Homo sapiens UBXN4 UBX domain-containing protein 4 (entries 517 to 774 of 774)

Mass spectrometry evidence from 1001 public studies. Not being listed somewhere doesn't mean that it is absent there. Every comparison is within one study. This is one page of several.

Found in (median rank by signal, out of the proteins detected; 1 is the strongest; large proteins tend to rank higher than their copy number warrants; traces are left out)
* trophectoderm-like cells	no. 3600 of 8600 (1 study)
* CHME3 cells	no. 2400 of 3800 (1 study)
* ERα-CALUX cells	no. 2700 of 4700 (1 study)
* A549 cells (Homo sapiens with Simian adenovirus Y25 with Severe acute respiratory syndrome coronavirus 2)	no. 3200 of 6400 (1 study)
* CCRF-CEM cells	no. 2400 of 3600 (1 study)
* medulloblastoma	no. 3500 of 7700 (2 studies, 2800 to 4100)
* MUTZ-3 cells	no. 2600 of 4200 (1 study)
* teratoma	no. 2300 of 3400 (1 study)
* monocyte-derived mature dendritic cells	no. 2500 of 3900 (1 study)
* PEER cells	no. 2300 of 3400 (1 study)
* hippocampus	no. 2600 of 4200 (3 studies, 920 to 2800)
* SNU-423 cells	no. 3200 of 6600 (1 study)
* adipocytes	no. 2400 of 3700 (2 studies, 1800 to 3100)
* NCI-H660 cells	no. 3900 of 9500 (1 study)
* LUHMES cells	no. 2800 of 4700 (2 studies, 2600 to 2900)
* SD-1 cells	no. 3000 of 5700 (1 study)
* LOUCY cells	no. 2400 of 3600 (1 study)
* Ramos cells	no. 3000 of 5500 (4 studies, 1500 to 4000)
* KURAMOCHI cells	no. 2900 of 5100 (1 study)
* SW48 cells	no. 2400 of 3400 (1 study)
* honeycomb cyst airway	no. 2400 of 3500 (1 study)
* head and neck squamous cell carcinoma tumor	no. 3900 of 9200 (1 study)
* 1321N1 cells	no. 4200 of 11000 (1 study)
* dermal microvascular endothelial cells	no. 3300 of 6700 (2 studies, 3000 to 3700)
* oral squamous cell carcinoma	no. 2800 of 4600 (1 study)
* SUM159PT cells	no. 3100 of 5600 (6 studies, 920 to 3700)
* left atrium	no. 3000 of 5300 (1 study)
* iPSC-derived myoblasts	no. 3100 of 5700 (1 study)
* N/TERT keratinocytes	no. 2800 of 4700 (1 study)
* SH-SY5Y cells	no. 3700 of 8000 (10 studies, middle half 3200 to 4800)
* SET-2 cells	no. 3200 of 5900 (1 study)
* 451Lu cells	no. 2600 of 4000 (1 study)
* sperm	no. 2900 of 5000 (4 studies, 1300 to 3600)
* 22Rv1 cells	no. 3000 of 5200 (5 studies, 1500 to 3300)
* intermediate monocytes	no. 2700 of 4100 (1 study)
* A431 cells	no. 3700 of 7900 (3 studies, 2300 to 3800)
* BeWo b30 cells	no. 2700 of 4000 (1 study)
* MDA-MB-468 cells	no. 3400 of 6700 (3 studies, 2200 to 3900)
* BT-474 cells	no. 3300 of 6100 (3 studies, 2700 to 3500)
* NCI-H1975 cells	no. 3100 of 5500 (2 studies, 1600 to 4700)
* colon cancer cells	no. 3300 of 6100 (1 study)
* MM6 cells	no. 3300 of 5900 (1 study)
* embryoid bodies	no. 3600 of 7200 (1 study)
* skeletal muscle	no. 3000 of 4900 (2 studies, 2700 to 3300)
* patient-derived glioblastoma cells	no. 2700 of 4100 (1 study)
* Merkel cell carcinoma xenograft tumor (Homo sapiens with Mus musculus)	no. 4500 of 11000 (1 study)
* naive pluripotent stem cells	no. 2800 of 4300 (1 study)
* Hep3B2.1-7 cells	no. 3500 of 6600 (1 study)
* myocardium	no. 3400 of 6000 (1 study)
* HEL92.1.7 cells	no. 3300 of 5800 (1 study)
* 143B cells	no. 2900 of 4500 (1 study)
* naive T cells	no. 3200 of 5400 (1 study)
* skin-derived mast cells	no. 2800 of 4100 (1 study)
* BE(2)-C cells	no. 3800 of 7400 (1 study)
* blood neutrophils	no. 3000 of 4500 (3 studies, 2900 to 3400)
* pleura	no. 3300 of 5500 (1 study)
* H9 embryonic stem cells	no. 3000 of 4600 (1 study)
* AML blasts	no. 3400 of 5800 (2 studies, 2500 to 4300)
* transplanted colon organoids	no. 3100 of 4700 (1 study)
* JeKo-1 cells	no. 3400 of 5500 (1 study)
* medulloblastoma tumor	no. 4200 of 8300 (1 study)
* cervical squamous cell carcinoma cells	no. 3700 of 6300 (1 study)
* SKM-1 cells	no. 3600 of 6000 (1 study)
* tumor pericytes	no. 3400 of 5600 (1 study)
* LM3 cells	no. 3400 of 5300 (1 study)
* SK-N-BE(2) cells (Homo sapiens with Human alphaherpesvirus 3)	no. 3500 of 5600 (1 study)
* CD4+CCR6+ T cells	no. 3300 of 5000 (1 study)
* THP-1 cells (Homo sapiens with Semliki Forest virus)	no. 3300 of 4900 (1 study)
* hippocampal graft (Homo sapiens with Mus musculus)	no. 4100 of 7600 (1 study)
* THP-1 macrophages (Homo sapiens with Vaccinia virus)	no. 4000 of 7200 (1 study)
* AGS cells	no. 3400 of 5300 (3 studies, 3300 to 3700)
* bronchoalveolar lavage fluid	no. 3200 of 4600 (1 study)
* substantia nigra	no. 3500 of 5200 (1 study)
* vertebra	no. 3600 of 5700 (1 study)
* temporal cortex	no. 3500 of 5300 (1 study)
* pluripotent stem cells	no. 3700 of 5600 (1 study)
* MEL202 R625G-DEG cells	no. 4400 of 7900 (1 study)
* interventricular septum	no. 3700 of 5400 (1 study)
* Mast97 cells	no. 4700 of 8700 (1 study)
* induced neurons	no. 4400 of 7600 (3 studies, 3400 to 4600)
* cancer-associated fibroblasts	no. 4200 of 6700 (2 studies, 4000 to 4400)
* cancer cell lines	no. 4300 of 6900 (2 studies, 3900 to 4600)
* MAST109 cells	no. 4900 of 8700 (1 study)
* exocrine pancreas parenchyma	no. 4100 of 5900 (1 study)
* SK-MEL-2 cells	no. 4300 of 6600 (1 study)
* SK-MEL-147 cells	no. 4800 of 8000 (1 study)
* TEX cells	no. 4500 of 6800 (1 study)
* Flp-In 293 cells	no. 5100 of 7700 (1 study)
* KCNR cells	no. 5400 of 8700 (1 study)
* BLM cells	no. 5200 of 7700 (1 study)
* LM2 cells	no. 5100 of 7400 (1 study)

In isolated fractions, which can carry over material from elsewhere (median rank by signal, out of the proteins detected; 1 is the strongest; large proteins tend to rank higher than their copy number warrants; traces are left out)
* THP-1 macrophages, lipid droplets	no. 120 of 1600 (1 study)
* SUM159PT cells, lipid droplets	no. 90 of 620 (1 study)
* HEK293T cells, gel filtration complex fractions	no. 150 of 1500 (1 study)
* HEK293T cells, REEP5-positive ER membrane vesicles	no. 240 of 3700 (1 study)
* HEK293T cells, SEC61b-positive ER membrane vesicles	no. 220 of 1700 (1 study)
* ARPE-19 cells, late endosomes	no. 330 of 2400 (1 study)
* Caco-2 cells, membranes	no. 360 of 2600 (1 study)
* PNT2 cells, membranes	no. 400 of 3000 (1 study)
* Huh7 cells, cytoplasm	no. 560 of 5700 (1 study)
* lung adenocarcinoma cell lines, membranes	no. 420 of 2200 (1 study)
* rhabdomyosarcoma cells, membranes	no. 640 of 4500 (1 study)
* P493-6 cells, membranes	no. 520 of 2700 (1 study)
* glioblastoma cells, mitochondria-associated membranes	no. 880 of 7500 (1 study)
* SHEP21N cells, membranes	no. 600 of 3200 (1 study)
* IMR-5 cells, plasma membrane	no. 750 of 4500 (1 study)
* NLF cells, plasma membrane	no. 740 of 4300 (1 study)
* myoblasts, membranes	no. 650 of 3000 (1 study)
* A549 cells, early endosomes (Homo sapiens with Influenza A virus)	no. 1100 of 7400 (1 study)
* HEK293F cells, microsomes	no. 740 of 3500 (1 study)
* SK-BR-3 cells, membranes	no. 640 of 2500 (1 study)
* NB-EBC1 cells, plasma membrane	no. 910 of 5000 (1 study)
* NBL-S cells, plasma membrane	no. 900 of 4800 (1 study)
* liver, microsomes	no. 810 of 3800 (1 study)
* fibroblasts, organelles	no. 1100 of 6700 (1 study)
* fibroblasts, organelles (Homo sapiens with Murine respirovirus)	no. 1100 of 6700 (1 study)
* MRC-5 cells, membranes	no. 720 of 2800 (1 study)
* NGP cells, plasma membrane	no. 1000 of 5500 (1 study)
* retinal pigment epithelium, mitochondria-enriched fraction	no. 980 of 4100 (1 study)
* SH-SY5Y cells, plasma membrane	no. 1100 of 4600 (1 study)
* neuroblastoma xenograft, plasma membrane	no. 1100 of 4300 (1 study)
* A549 cells, late endosomes (Homo sapiens with Influenza A virus)	no. 1400 of 7200 (1 study)
* iPSC-derived cardiac fibroblast matrix, decellularized extracellular matrix	no. 1300 of 5700 (1 study)
* BEAS-2B cells, nucleus	no. 1000 of 3600 (1 study)
* SK-N-AS cells, plasma membrane	no. 1200 of 4400 (1 study)
* liver, low-speed pellet	no. 1100 of 3600 (1 study)
* foreskin fibroblasts, cytoplasm	no. 1400 of 5900 (1 study)
* HEK293T cells, microsomes	no. 1500 of 6400 (1 study)
* MDA-MB-231 cells, membranes	no. 1300 of 4300 (1 study)
* SK-N-BE(2)-C cells, plasma membrane	no. 1400 of 4900 (1 study)
* fibroblasts, nucleus	no. 1800 of 6600 (1 study)
* engineered vascular tissue, soluble extract	no. 2200 of 8100 (1 study)
* IMR-90 cells, soluble fraction	no. 2100 of 7100 (1 study)
* IMR-90 cells, insoluble fraction	no. 2200 of 7300 (1 study)

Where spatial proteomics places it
* endoplasmic reticulum	Flp-In 293 cells, U2OS cells, HEK293 cells, THP-1 cells, iNeurons, CFBE41o- cells, A549 cells

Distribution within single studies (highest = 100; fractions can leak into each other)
* hepatocytes 100, hepatic stellate cells 32, liver sinusoidal endothelial cells 19, Kupffer cells 16
* Mono-Mac-6 cells 100, HL-60 cells 99, ML-2 cells 83, THP-1 cells 78, down to SKM-1 cells 32
* fractions of trophectoderm stem cells: nanovesicles 100, whole 42
* CAL-33 cells 100, Jurkat cells 89, SK-N-AS cells 56, HEK293T cells 46
* RPE1 cells 100, HEK293T cells 77, HCT116 cells 71, U2OS cells 43
* SNU-387 cells 100, Huh7 cells 67, HepG2 cells 64, SNU-182 cells 52, down to HLF cells 30
* A431 cells 100, K562 cells 91, MCF7 cells 78, NCI-H2030 cells 71, down to SK-MEL-2 cells 18
* SW1990 cells 100, AsPC-1 cells 61, Panc 10.05 cells 60, HPAC cells 51, down to PANC-1 cells 46
* SNU-387 cells 100, Huh7 cells 69, HepG2 cells 65, SNU-182 cells 53, down to HLF cells 30
* fractions of HEK293T cells: REEP5-positive ER membrane vesicles 100, microsomes 12, whole 5
* fractions of HEK293T cells: SEC61b-positive ER membrane vesicles 100, microsomes 21, whole 8

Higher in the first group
* migrasomes purified from human 786-O renal carcinoma cells | ITM2B knockdown vs control | 1.5x (n=3)
* human A1847 ovarian cancer cells | dBET6-resistant vs parental | 1.7x (n=4)
* human A1847 ovarian cancer cells | thalidomide-degrader-resistant vs parental | 1.7x (n=4)
* human A549 lung carcinoma cells | PRDX6 knockdown vs control siRNA | 1.9x (n=3)
* human A549 lung carcinoma cells | 4 Gy ionizing radiation vs unirradiated, both control siRNA | 1.8x (n=3)
* surgically resected breast tissue from patients with triple-negative breast cancer | triple-negative breast tumor vs matched adjacent non-tumor tissue | 2.1x (n=9)
* primary chronic lymphocytic leukemia B cells from peripheral blood of patients, cultured ex vivo | 48 h after BCR stimulation vs before stimulation | 1.8x (n=6)
* primary chronic lymphocytic leukemia B cells from peripheral blood of patients, cultured ex vivo | 96 h after BCR stimulation vs before stimulation | 2.2x (n=6)
* cultured human cells (FamC set) | Torin plus ATR inhibitor vs Torin alone | 1.3x (n=4)
* human induced pluripotent stem cells undergoing hepatogenic differentiation | day 12 of HC3X differentiation vs day 0 undifferentiated | 1.9x (n=4)
* human induced pluripotent stem cells undergoing hepatogenic differentiation | day 20 of HC3X differentiation vs day 0 undifferentiated | 1.7x (n=4)
* human HT-29 colorectal adenocarcinoma cells | 50 µM mitragynine (24 h) vs DMSO vehicle | 1.9x (n=5)
* induced hepatocytes differentiated from human iPSCs in culture vs human induced pluripotent stem cells | induced hepatocytes vs iPSCs, both control | 2x (n=5)
* human induced pluripotent stem cells differentiated into keratinocytes in culture | day 17 of differentiation vs day 0 | 2x (n=5)
* human Ff-I01 iPSCs differentiated into hepatocyte-like cells in 2D culture | day 7 of differentiation vs day 0 iPSCs | 2.4x (n=3)
* human Ff-I01 iPSCs differentiated into hepatocyte-like cells in 2D culture | day 9 of differentiation vs day 0 iPSCs | 2.6x (n=3)
* human Ff-I01 iPSCs differentiated into hepatocyte-like cells in 2D culture | day 11 of differentiation vs day 0 iPSCs | 3.8x (n=3)
* human Ff-I01 iPSCs differentiated into hepatocyte-like cells in 2D culture | day 13 of differentiation vs day 0 iPSCs | 5.9x (n=3); this study has 2 more such comparisons
* human K562 cells | 10-fold excess cysteine vs complete medium (24 h) | 1.7x (n=4)
* human LNCaP cells | compound T (48 h) vs DMSO | 1.5x (n=3)
* human MCF10A cells | TGF-β1 (10 days) vs untreated | 1.3x (n=2)
* human MDA-MB-231 breast cancer cells | palbociclib (7 days) vs DMSO, in serum-containing medium | 1.3x (n=2)
* human MM.1S multiple myeloma cells | E14 (1 µM, 18 h) vs DMSO | 1.9x (n=4)
* human ReNcell neural stem cells differentiated into neurons | day 3 vs day 0 of neuronal induction, 2D culture | 1.4x (n=2)
* human ReNcell neural stem cells differentiated into neurons | day 8 vs day 0 of neuronal induction, 2D culture | 1.4x (n=2)
* human SH-SY5Y neuroblastoma cells | differentiated vs undifferentiated, wild type | 1.7x (n=3)
* human SH-SY5Y neuroblastoma cells | retinoic acid in 10% FBS for 6 days vs undifferentiated | 2.4x (n=3)
* human SH-SY5Y neuroblastoma cells | retinoic acid then retinoic acid plus TPA in 10% FBS for 6 days vs undifferentiated | 2.6x (n=3)
* human SH-SY5Y neuroblastoma cells | retinoic acid in 3% FBS for 6 days vs undifferentiated | 1.7x (n=3)
* human SH-SY5Y neuroblastoma cells | retinoic acid then retinoic acid plus TPA in 3% FBS for 6 days vs undifferentiated | 2x (n=3)
* human SH-SY5Y neuroblastoma cells | differentiation for 10 days vs undifferentiated, wild type | 2.1x (n=3)
* PMA-differentiated human THP-1 macrophages vs human THP-1 cells | PMA-differentiated M0 macrophages vs undifferentiated THP-1 monocytes | 1.7x (n=3)

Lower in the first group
* human A549 cells | NS1 G184R vs NS1 G184 virus (dsRNA-binding mutant, F103/M106 background) | 2.3x (n=6)
* primary normal human bronchial epithelial cells (NHBE) grown in culture | DZNep vs vehicle, SARS-CoV-2 infected | 1.6x (n=6)
* human CRL-1620 brain cancer cells | Plasmax vs DMEM culture medium | quantified only in DMEM (n=3)
* human CRL-1620 brain cancer cells | Plasmax vs EMEM culture medium | quantified only in EMEM (n=3)
* human FreeStyle 293-F (HEK293) suspension cells | AAV5 triple transfection (72 h) vs mock transfection | 1.6x (n=3)
* immature hepatocytes (day 16 of differentiation) derived from human embryonic stem cells | HNF4A DNA-binding domain deletion vs wild type, at day 16 | 2.7x (n=4)
* H9 human embryonic stem cells differentiating into induced neurons by NGN2 induction | day 4 vs day 0 of neuronal differentiation | 1.4x (n=2)
* H9 human embryonic stem cells differentiating into induced neurons by NGN2 induction | day 8 vs day 0 of neuronal differentiation | 1.3x (n=2)
* H9 human embryonic stem cells differentiating into induced neurons by NGN2 induction | day 10 vs day 0 of neuronal differentiation | 1.4x (n=2)
* H9 human embryonic stem cells differentiating into induced neurons by NGN2 induction | day 12 vs day 0 of neuronal differentiation | 1.4x (n=2)
* human iPSC-derived cells carrying doxycycline-inducible NGN2, cultured feeder-free | day 7 of neuronal induction vs undifferentiated iPSCs | 3.1x (n=3)
* human iPSC-derived cells carrying doxycycline-inducible NGN2, cultured feeder-free | day 14 of neuronal induction vs undifferentiated iPSCs | 3.6x (n=3)
* human induced pluripotent stem cells 201B7 vs human dermal fibroblasts HDF1388 in culture | iPSC 201B7 vs parental dermal fibroblasts | 1.7x (n=3)
* decellularized extracellular matrix deposited by iPSC-derived cardiac fibroblasts | pro-fibrotic conditions (no bFGF, higher seeding density) vs control (bFGF) | 1.9x (n=3)
* human iPSC-derived cardiomyocytes | day 60 vs day 5 of maturation, cTnC D65A mutant | 3.4x (n=3)
* human KOLF2.1J iPSCs differentiated into neurons in culture | day 7 of neuronal differentiation vs undifferentiated iPSCs | 1.8x (n=5)
* human KOLF2.1J iPSCs differentiated into neurons in culture | day 10 of neuronal differentiation vs undifferentiated iPSCs | 2x (n=5)
* human KOLF2.1J iPSCs differentiated into neurons in culture | day 14 of neuronal differentiation vs undifferentiated iPSCs | 2x (n=5)
* human KOLF2.1J iPSCs differentiated into neurons in culture | day 21 of neuronal differentiation vs undifferentiated iPSCs | 1.9x (n=5)
* human KOLF2.1J iPSCs differentiated into neurons in culture | day 28 of neuronal differentiation vs undifferentiated iPSCs | 1.8x (n=5)
* human K029A melanoma cells | chronic BRAF-inhibitor resistant vs parental, both DMSO-treated | 1.4x (n=3)
* human K562 chronic myeloid leukemia cells and their imatinib-resistant derivative ImR | imatinib-resistant ImR vs parental K562, both drug-free | 1.6x (n=4)
* formalin-fixed paraffin-embedded liver tissue from patients with hepatocellular carcinoma | lymphocyte-rich hepatocellular carcinoma vs adjacent normal tissue | 3.4x (n=13)
* RIPA-soluble protein fraction of human liver tissue | severe alcohol-related hepatitis vs healthy liver | 2.2x (n=11)
* CD14+ monocytes purified from human peripheral blood and cultured 4 h in RPMI with 5% FCS | LPS (100 ng/ml, 4 h) vs unstimulated | 5.2x (n=5)
* sonicate fluid from arthroplasty components removed at revision surgery from people | periprosthetic joint infection vs non-infectious arthroplasty failure | 1.6x (n=24)
* human U-2 OS osteosarcoma cells | 32 °C vs 37 °C in CPSF6 knockdown cells | quantified only in CPSF6 KD 37 °C (n=4)
* human WaGa Merkel cell carcinoma cells | TA shRNA knockdown vs no knockdown, both with doxycycline for 9 days | 1.6x (n=3)

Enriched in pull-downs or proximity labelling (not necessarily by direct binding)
* streptavidin pull-downs from human A2780 ovarian cancer cells expressing mycBirA* | mycBirA*-Rab11a vs mycBirA* alone | quantified only in Rab11a (n=4)
* anti-HA pull-downs of ER-enriched post-mitochondrial fractions from human A549 cells | calnexin-HA pull-down vs untagged-cell pull-down, mock-infected | 6.3x (n=6)
* streptavidin pull-downs of biotinylated proteins from human cells expressing TurboID constructs | TurboID-KCNK3 pull-down vs YFP or empty-vector control | quantified only in TurboID-KCNK3 (n=4)
* GFP pull-downs from human cultured epithelial cells | TXNDC15-GFP pull-down vs control IP | 2.4x (n=2)
* streptavidin pull-downs of biotinylated proteins from human HCT116 cells expressing endogenous miniTurbo fusions | TOM20-miniTurbo BioID vs CPT1A-miniTurbo BioID control | 2.3x (n=2)
* streptavidin pull-downs of biotinylated proteins from human HEK293 cells expressing BioID2 fusions | nsp1-BioID2 pull-down vs BioID2-HA control pull-down | quantified only in nsp1-BioID2 (n=2)
* streptavidin pull-downs of biotinylated proteins from human HEK293 cells | TurboID-CFTR WT pull-down vs non-transfected cells | quantified only in TurboID-CFTR WT (n=4)
* anti-FLAG pull-downs of mitochondria from human HEK293 Flp-In T-REx cells | FLAG-TOM20 pull-down vs control pull-down | 2.6x (n=4)
* anti-GFP pull-downs from human HEK293 cells | GFP-NRBP1 pull-down vs wild-type cells (no GFP), untreated | 2.3x (n=5, technical repeats)
* antibody-guided proximity-labeling pull-downs from human HEK293T cells | anti-TOMM20 antibody vs control IgG | 4.8x (n=3)
* anti-ALFA pull-downs from human HEK293T CNX knockout cells | ALFA-calnexin pull-down vs empty vector pull-down | quantified only in ALFA-CNX (n=3)
* human 293T cells expressing APEX2 alone or APEX2-tagged ER exit site components | APEX2-SEC12 vs APEX2 alone, in parental cells | quantified only in PAR SEC12 (n=4)
* anti-FLAG pull-downs from mitochondria of human HEK293T cells | TOMM22-FLAG pull-down vs empty vector pull-down, both after tBu-PhoX crosslinking | 9.9x (n=5)
* human HEK293T cells expressing EMC3-mScarlet epitope-tag constructs | ER-tag anti-HA IP vs control-tag IP | 180x (n=3)
* streptavidin pull-downs from ER membrane fractions of human HEK293T cells treated with oleic acid | TurboID-TMEM120A vs TurboID-NES | 13x (n=3)
* streptavidin pull-downs of biotinylated proteins from SGTA-knockout human HepG2 cells expressing BioID2 fusions | wild-type SGTA-BioID2 vs Myc-BioID2 | 2x (n=3)
* streptavidin pull-downs of biotinylated proteins from human HMC-1.2 mast cell leukemia cells expressing IRE1α-TurboID vs streptavidin pull-downs of biotinylated proteins from human HMC-1.2 mast cell leukemia cells expressing V5-TurboID | IRE1α-TurboID vs V5-TurboID control, both with DMSO | quantified only in IRE1a DMSO (n=3)
* streptavidin pull-downs of biotinylated proteins from human HMC-1.2 mast cell leukemia cells expressing IRE1α-TurboID vs streptavidin pull-downs of biotinylated proteins from human HMC-1.2 mast cell leukemia cells expressing V5-TurboID | IRE1α-TurboID vs V5-TurboID control, both with tunicamycin | 13x (n=3)
* streptavidin pull-downs of biotinylated proteins from human HMC-1.2 mast cell leukemia cells expressing IRE1β-TurboID vs streptavidin pull-downs of biotinylated proteins from human HMC-1.2 mast cell leukemia cells expressing V5-TurboID | IRE1β-TurboID vs V5-TurboID control, both with tunicamycin | 4.4x (n=3)
* anti-HA pull-downs from human HT29 colorectal cancer cells with doxycycline-induced transgene | POU5F1B-HA pull-down vs GFP control | 2.2x (n=3)
* streptavidin pull-downs of biotinylated proteins from human MRC-5/hTERT lung fibroblasts expressing TurboID fusions | IFNAR1-TurboID vs Lyn11-GFP-TurboID, both with IFN-α2 for 20 min | quantified only in IFNAR1 20 min (n=3)
* streptavidin pull-downs of biotinylated proteins from human MRC-5/hTERT lung fibroblasts expressing TurboID fusions | IFNAR1-TurboID vs Lyn11-GFP-TurboID, both with IFN-α2 for 60 min | quantified only in IFNAR1 60 min (n=3)
* anti-IgG, anti-CXXC1 and anti-SETD1 immunoprecipitations from human multiple myeloma cells | CXXC1 pull-down vs IgG control | quantified only in CXXC1 IP (n=4)
* streptavidin pull-downs from human RCC4 clear cell renal carcinoma cells expressing TurboID fusions | HILPDA-TurboID pull-down vs NES-TurboID pull-down | quantified only in HILPDA bait (n=2)
* biotin-azide Neutravidin pull-downs of photo-crosslinked probe-labelled proteins from human SJSA-1 cells | PP-2 probe (5 µM) vs null probe (20 µM) | quantified only in PP-2 probe (n=4)
* BioID proximity-labelled proteins from human T-REx HEK293 cells | Env BioID vs negative control | 7.7x (n=4)
* BioID proximity-labelled proteins from human T-REx HEK293 cells | NS2A BioID vs negative control | 39x (n=3)
* BioID proximity-labelled proteins from human T-REx HEK293 cells | NS2B BioID vs negative control | 18x (n=4)
* BioID proximity-labelled proteins from human T-REx HEK293 cells | NS4A BioID vs negative control | 28x (n=4)
* BioID proximity-labelled proteins from human T-REx HEK293 cells | NS4B BioID vs negative control | 25x (n=4)

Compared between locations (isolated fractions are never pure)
* Homo sapiens | embryonal carcinoma cells vs foreskin fibroblasts | 1.7x lower (n=3)
* Homo sapiens culture medium | CAF secretome vs colorectal cancer cell secretome | 1.3x higher (n=9)
* Homo sapiens CD4+ T cells | membrane/organelle fraction vs cytosol, resting cells | 5.1x higher (n=3)
* Homo sapiens | fibroblasts vs iPSCs | 1.4x higher (n=3)
* Homo sapiens foreskin fibroblasts | nuclear vs cytoplasmic fraction, mock-infected | 5.6x lower (n=3)
* human HEK293T cells expressing cleavable epitope-tagged REEP5 | microsomes vs cell lysate | 2.1x higher (n=3)
* human HEK293T cells expressing cleavable epitope-tagged SEC61b | microsomes vs cell lysate | 2.4x higher (n=3)
* Homo sapiens | hepatic stellate cells vs hepatocytes | 3x lower (n=3)
* Homo sapiens | KURAMOCHI vs CAOV3 cells | 1.9x lower (n=6)
* Homo sapiens | liver sinusoidal endothelial cells vs hepatocytes | 4.7x lower (n=3)
* Homo sapiens | hSYN1::dTomato+ neurons vs SOX2::EGFP+ progenitors at day 40 | 1.5x lower (n=3)
* Homo sapiens | hSYN1::dTomato+ neurons vs SOX2::EGFP+ progenitors at day 60 | 1.6x lower (n=3)
* Homo sapiens | hSYN1::dTomato+ neurons vs SOX2::EGFP+ progenitors at day 90 | 1.4x lower (n=3)
* Homo sapiens | hSYN1::dTomato+ neurons vs SOX2::EGFP+ progenitors at day 120 | 1.5x lower (n=3)
* Homo sapiens | RKO cells vs iPSCs | 1.4x higher (n=3)
* Homo sapiens trophectoderm stem cells | extruded nanovesicles vs whole cell lysate | 2.2x higher (n=5)
* Homo sapiens trophectoderm stem cells | extracellular vesicles vs whole cell lysate | 1.8x lower (n=6)

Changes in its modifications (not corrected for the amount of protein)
* S180 phosphorylation (Q92575): human MIA PaCa-2 pancreatic cancer cells grown in 3D ultra-low adherence culture | ARS-1620 (24 h) vs DMSO | 3.8x higher (n=3)
* S456 phosphorylation (Q92575): human RPE-1 retinal pigment epithelial cells | DYRK1A(WT)-SFB overexpression vs parental | 1.6x lower (n=4)
* S456 phosphorylation (Q92575): human RPE-1 retinal pigment epithelial cells | kinase-dead DYRK1A(K188R)-SFB vs wild-type DYRK1A-SFB overexpression | 1.8x higher (n=4)
* T489 phosphorylation (Q92575): human A549 cells | HBSS starvation (1 h) vs fed DMEM | 4.2x higher (n=6)
* T489 phosphorylation (Q92575): human PANC-1 pancreatic carcinoma cells | vvDD-IL2 vaccinia virus infection vs mock | 1.5x lower (n=4)